# TG 17:1_18:0_18:1

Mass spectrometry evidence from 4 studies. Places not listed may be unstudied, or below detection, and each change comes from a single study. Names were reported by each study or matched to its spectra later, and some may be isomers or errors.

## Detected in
* dedifferentiated liposarcoma cells (Homo sapiens)	1 study
* blood plasma (Homo sapiens)	1 study
* white adipose tissue (Homo sapiens)	1 study
* CD8+ T cells (Mus musculus)	1 study